Title: TG 20:2_42:7

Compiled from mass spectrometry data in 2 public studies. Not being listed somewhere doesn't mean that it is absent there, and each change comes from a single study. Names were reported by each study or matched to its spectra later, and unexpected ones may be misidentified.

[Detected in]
liver (Mus musculus) | 1 study
liver tumor (Mus musculus) | 1 study

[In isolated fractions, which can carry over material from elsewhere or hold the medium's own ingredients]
SH-SY5Y cells, endolysosomes (Homo sapiens) | 1 study

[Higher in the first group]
high fat diet vs control diet, both PBS injected [liver of adult male C57BL/6N mice]: 4.8× (n=4)
tumor vs adjacent liver, high fat diet with diethylnitrosamine [hepatocellular carcinoma tumor tissue of adult male C57BL/6N mice vs liver of adult male C57BL/6N mice]: 4.7× (n=4)